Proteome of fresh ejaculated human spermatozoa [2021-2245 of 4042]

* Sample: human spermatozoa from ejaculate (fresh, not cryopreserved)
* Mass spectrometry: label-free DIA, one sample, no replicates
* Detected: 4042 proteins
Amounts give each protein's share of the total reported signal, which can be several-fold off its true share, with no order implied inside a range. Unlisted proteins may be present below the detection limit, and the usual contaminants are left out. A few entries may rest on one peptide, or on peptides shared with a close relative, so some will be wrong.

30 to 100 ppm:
* AACS Acetoacetyl-CoA synthetase
* ABCF1 ATP-binding cassette sub-family F member 1
* ABCG2 Broad substrate specificity ATP-binding cassette transporter ABCG2
* ADAM21 Disintegrin and metalloproteinase domain-containing protein 21
* ADPGK ADP-dependent glucokinase
* ALDH3A2 Aldehyde dehydrogenase family 3 member A2
* ALDH6A1 Methylmalonate-semialdehyde/malonate-semialdehyde dehydrogenase [acylating], mitochondrial
* AMDHD2 N-acetylglucosamine-6-phosphate deacetylase
* ANXA4 Annexin A4
* ARHGAP1 Rho GTPase-activating protein 1
* ARHGAP6 Rho GTPase-activating protein 6
* ARHGEF7 Rho guanine nucleotide exchange factor 7
* ARMC3 Armadillo repeat-containing protein 3
* ASNS Asparagine synthetase [glutamine-hydrolyzing]
* ATAD3A ATPase family AAA domain-containing protein 3A
* ATG9A Autophagy-related protein 9A
* ATP6V1H V-type proton ATPase subunit H
* ATP8A2 Phospholipid-transporting ATPase IB
* BBS1 BBSome complex member BBS1
* BLVRA Biliverdin reductase A
* BPGM Bisphosphoglycerate mutase
* BROX BRO1 domain-containing protein BROX
* BUB3 Mitotic checkpoint protein BUB3
* C19orf18 Uncharacterized protein C19orf18
* C6orf163 Uncharacterized protein C6orf163
* CALU Calumenin
* CAPN2 Calpain-2 catalytic subunit
* CAPNS1 Calpain small subunit 1
* CARM1 Histone-arginine methyltransferase CARM1
* CATIP Ciliogenesis-associated TTC17-interacting protein
* CCDC168 Leucine-rich repeat transmembrane protein CCDC168
* CCDC54 Coiled-coil domain-containing protein 54
* CDK1 Cyclin-dependent kinase 1
* CDRT15 CMT1A duplicated region transcript 15 protein
* CERT1 Ceramide transfer protein
* CFAP119 Cilia- and flagella-associated protein 119
* CFAP210 Cilia- and flagella- associated protein 210
* CFAP276 Cilia- and flagella-associated protein 276
* CFAP44 Cilia- and flagella-associated protein 44
* CFAP47 Cilia- and flagella-associated protein 47
* CFAP97D1 Sperm axonemal maintenance protein CFAP97D1
* CIAO1 Probable cytosolic iron-sulfur protein assembly protein CIAO1
* CLEC3B Tetranectin
* CLPSL1 Colipase-like protein 1
* COG4 Conserved oligomeric Golgi complex subunit 4
* COG6 Conserved oligomeric Golgi complex subunit 6
* COG7 Conserved oligomeric Golgi complex subunit 7
* COPS8 COP9 signalosome complex subunit 8
* CORO1A Coronin-1A
* CREM cAMP-responsive element modulator
* CSRP1 Cysteine and glycine-rich protein 1
* CTPS2 CTP synthase 2
* CYB5D1 Cytochrome b5 domain-containing protein 1
* CYLD Ubiquitin carboxyl-terminal hydrolase CYLD
* DBI Acyl-CoA-binding protein
* DCAF1 DDB1- and CUL4-associated factor 1
* DDAH2 Putative hydrolase DDAH2
* DEFB112 Beta-defensin 112
* DEFB121 Beta-defensin 121
* DEFB131A Beta-defensin 131A
* DERL1 Derlin-1
* DHRS1 Dehydrogenase/reductase SDR family member 1
* DHX30 ATP-dependent RNA helicase DHX30
* DMXL1 DmX-like protein 1
* DNAAF5 Dynein axonemal assembly factor 5
* DNM3 Dynamin-3
* DPM1 Dolichol-phosphate mannosyltransferase subunit 1
* DPYSL3 Dihydropyrimidinase-related protein 3
* DRICH1 Aspartate-rich protein 1
* EEFSEC Selenocysteine-specific elongation factor
* EHD4 EH domain-containing protein 4
* EI24 Etoposide-induced protein 2.4 homolog
* EIF2B2 Translation initiation factor eIF2B subunit beta
* EIF4G2 Eukaryotic translation initiation factor 4 gamma 2
* ELMOD2 ELMO domain-containing protein 2
* ERLN Endoregulin
* EWSR1 RNA-binding protein EWS
* FAM177A1 Protein FAM177A1
* FLOT1 Flotillin-1
* GBA1 Lysosomal acid glucosylceramidase
* GDAP1 Ganglioside-induced differentiation-associated protein 1
* GIT1 ARF GTPase-activating protein GIT1
* GLA Alpha-galactosidase A
* GLIPR1L1 GLIPR1-like protein 1
* GNA11 Guanine nucleotide-binding protein subunit alpha-11
* GRPEL1 GrpE protein homolog 1, mitochondrial
* GSK3A Glycogen synthase kinase-3 alpha
* GSTA1/GSTA2/GSTA3 Glutathione S-transferase A1
* GSTM2 Glutathione S-transferase Mu 2
* H2BC20P/H2BC19P Putative histone H2B type 2-C
* HLA-B HLA class I histocompatibility antigen, B alpha chain
* HLCS Biotin--protein ligase
* HNRNPDL Heterogeneous nuclear ribonucleoprotein D-like
* HSPH1 Heat shock protein 105 kDa
* IBA57 Iron-sulfur cluster assembly factor IBA57, mitochondrial
* IFT22 Intraflagellar transport protein 22 homolog
* IFT57 Intraflagellar transport protein 57 homolog
* IFT80 Intraflagellar transport protein 80 homolog
* IFT88 Intraflagellar transport protein 88 homolog
* IGKC Immunoglobulin kappa constant
* IPO9 Importin-9
* ITGAM Integrin alpha-M
* IZUMO1 Izumo sperm-egg fusion protein 1
* KIF2A Kinesin-like protein KIF2A
* KLC1 Kinesin light chain 1
* LGALSL Galectin-related protein
* LMNB1 Lamin-B1
* LRRC47 Leucine-rich repeat-containing protein 47
* LXN Latexin
* MAGOHB Protein mago nashi homolog 2
* MAOA Amine oxidase [flavin-containing] A
* MAP1LC3A Microtubule-associated protein 1 light chain 3 alpha
* MAPK3 Mitogen-activated protein kinase 3
* MBOAT7 Membrane-bound acylglycerophosphatidylinositol O-acyltransferase MBOAT7
* MCOLN3 Mucolipin-3
* MICAL1 [F-actin]-monooxygenase MICAL1
* MICOS10 MICOS complex subunit MIC10
* MLYCD Malonyl-CoA decarboxylase, mitochondrial
* MME Neprilysin
* MMP2 72 kDa type IV collagenase
* MNDA Myeloid cell nuclear differentiation antigen
* MROH1 Maestro heat-like repeat-containing protein family member 1
* MSTO1 Protein misato homolog 1
* MT-ND3 NADH-ubiquinone oxidoreductase chain 3
* MTTP Microsomal triglyceride transfer protein large subunit
* MYOF Myoferlin
* NBAS NBAS subunit of NRZ tethering complex
* NDRG2 Protein NDRG2
* NIBAN1 Protein Niban 1
* NOMO1 BOS complex subunit NOMO1
* NPC1 NPC intracellular cholesterol transporter 1
* NSFL1C NSFL1 cofactor p47
* NT5E 5'-nucleotidase
* NTPCR Cancer-related nucleoside-triphosphatase
* NUBP2 Cytosolic Fe-S cluster assembly factor NUBP2
* NUP107 Nuclear pore complex protein Nup107
* NUP133 Nuclear pore complex protein Nup133
* NUP37 Nucleoporin Nup37
* OPA3 Optic atrophy 3 protein
* OVCH2 Ovochymase-2
* PABPN1 Polyadenylate-binding protein 2
* PAFAH1B2 Platelet-activating factor acetylhydrolase IB subunit alpha2
* PCBD1 Pterin-4-alpha-carbinolamine dehydratase
* PCSK1N ProSAAS
* PDCD6 Programmed cell death protein 6
* PFDN1 Prefoldin subunit 1
* PHKA2 Phosphorylase b kinase regulatory subunit alpha, liver isoform
* PHKB Phosphorylase b kinase regulatory subunit beta
* PIGU GPI-anchor transamidase component PIGU
* POLG2 DNA polymerase subunit gamma-2
* PPCS Phosphopantothenate--cysteine ligase
* PPIC Peptidyl-prolyl cis-trans isomerase C
* PPID Peptidyl-prolyl cis-trans isomerase D
* PPIL6 Probable inactive peptidyl-prolyl cis-trans isomerase-like 6
* PPP1R2C Protein phosphatase inhibitor 2 family member C
* PPP5C Serine/threonine-protein phosphatase 5
* PRG2 Bone marrow proteoglycan
* PRPF8 Pre-mRNA-processing-splicing factor 8
* PRSS50 Probable threonine protease PRSS50
* PSME2 Proteasome activator complex subunit 2
* PSMG1 Proteasome assembly chaperone 1
* RALGAPA2 Ral GTPase-activating protein subunit alpha-2
* RALGAPB Ral GTPase-activating protein subunit beta
* RANBP1 Ran-specific GTPase-activating protein
* RANGAP1 Ran GTPase-activating protein 1
* RAP1BL Ras-related protein Rap-1b-like protein
* RAP1GDS1 Rap1 GTPase-GDP dissociation stimulator 1
* RGPD4 RanBP2-like and GRIP domain-containing protein 4
* RIBC1 RIB43A-like with coiled-coils protein 1
* RIMBP3 RIMS-binding protein 3A
* RPL29 Large ribosomal subunit protein eL29
* RPS4Y1 Small ribosomal subunit protein eS4, Y isoform 1
* SCFD2 Sec1 family domain-containing protein 2
* SCGB1D2 Secretoglobin family 1D member 2
* SCRN1 Secernin-1
* SEC13 Protein SEC13 homolog
* SEC22A Vesicle-trafficking protein SEC22a
* SEH1L Nucleoporin SEH1
* SEMA3C Semaphorin-3C
* SERPINA3 Alpha-1-antichymotrypsin
* SERPINH1 Serpin H1
* SLC26A8 Testis anion transporter 1
* SLC35A4 SLC35A4 upstream open reading frame protein
* SNAP23 Synaptosomal-associated protein 23
* SNRPD1 Small nuclear ribonucleoprotein Sm D1
* SPMIP10 Sperm-associated microtubule inner protein 10
* SPTAN1 Spectrin alpha chain, non-erythrocytic 1
* SRPK2 SRSF protein kinase 2
* SRSF9 Serine/arginine-rich splicing factor 9
* SSMEM1 Serine-rich single-pass membrane protein 1
* STOM Stomatin
* STRADA STE20-related kinase adapter protein alpha
* STXBP2 Syntaxin-binding protein 2
* TBK1 Serine/threonine-protein kinase TBK1
* TEX11 Testis-expressed protein 11
* THNSL1 Threonine synthase-like 1
* TIMM9 Mitochondrial import inner membrane translocase subunit Tim9
* TMEM209 Transmembrane protein 209
* TMEM258 Dolichyl-diphosphooligosaccharide--protein glycosyltransferase subunit TMEM258
* TMUB1 Transmembrane and ubiquitin-like domain-containing protein 1
* TOLLIP Toll-interacting protein
* TOMM22 Mitochondrial import receptor subunit TOM22 homolog
* TPP1 Tripeptidyl-peptidase 1
* TPT1 Translationally-controlled tumor protein
* TRIM28 Transcription intermediary factor 1-beta
* TRIP12 E3 ubiquitin-protein ligase TRIP12
* TSPO Translocator protein
* TTC27 Tetratricopeptide repeat protein 27
* TXNRD2 Thioredoxin reductase 2, mitochondrial
* UBE2K Ubiquitin-conjugating enzyme E2 K
* UBE3A Ubiquitin-protein ligase E3A
* UBE3C Ubiquitin-protein ligase E3C
* UMPS Uridine 5'-monophosphate synthase
* UNC13B Protein unc-13 homolog B
* UPF1 Regulator of nonsense transcripts 1
* UQCR10 Cytochrome b-c1 complex subunit 9
* USP11 Ubiquitin carboxyl-terminal hydrolase 11
* USP40 Ubiquitin carboxyl-terminal hydrolase 40
* USP47 Ubiquitin carboxyl-terminal hydrolase 47
* WDR64 WD repeat-containing protein 64
* WNK1 Serine/threonine-protein kinase WNK1
* YIF1A Protein YIF1A
* ZMYND10 Zinc finger MYND domain-containing protein 10
* ZMYND12 Zinc finger MYND domain-containing protein 12
* ZW10 Centromere/kinetochore protein zw10 homolog